rlmJ (Ribosomal RNA large subunit methyltransferase J), Pseudomonas aeruginosa [Q9HUF0]

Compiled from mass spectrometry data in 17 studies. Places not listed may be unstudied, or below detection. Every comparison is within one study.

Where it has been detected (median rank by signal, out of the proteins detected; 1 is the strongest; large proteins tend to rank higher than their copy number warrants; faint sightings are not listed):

* cultured cells — no. 1400 of 2800 (13 studies, middle half 1200 to 1500)
* cultured cells (Pseudomonas aeruginosa with Pseudomonas phage phiKZ) — no. 1500 of 3000 (2 studies, 1400 to 1600)
* cultured cells (Pseudomonas aeruginosa with Pseudomonas phage WCHPA-P1) — no. 1900 of 3400 (1 study)
* intracellular in epithelial cells (Pseudomonas aeruginosa with Homo sapiens) — no. 2200 of 4200 (1 study)

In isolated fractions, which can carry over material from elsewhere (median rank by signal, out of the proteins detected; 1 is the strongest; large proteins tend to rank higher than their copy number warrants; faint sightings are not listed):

* cultured cells, extracellular vesicles — no. 510 of 1800 (1 study)

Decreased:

* Pseudomonas aeruginosa UCBPP-PA14 cells in MOPS minimal medium | nutrient-replete growth vs 48 h nitrogen starvation | 1.5-fold (n=4)

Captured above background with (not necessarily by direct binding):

* probe-labelled, biotin-enriched proteins from Pseudomonas aeruginosa PAO1 cells | heme probe IW39 vs DMSO, cells grown in minimal medium | 2.7-fold (n=4)